**Chromosome 10 open reading frame 116 ortholog (C28H10ORF116), Bos taurus**

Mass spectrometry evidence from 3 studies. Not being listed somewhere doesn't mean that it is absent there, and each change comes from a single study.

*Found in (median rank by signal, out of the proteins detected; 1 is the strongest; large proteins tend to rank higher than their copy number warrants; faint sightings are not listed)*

- vitreous humor  #400 of 1200 (1 study)
- testis  #1300 of 4400 (1 study)
- anterior pituitary  #1900 of 3800 (1 study)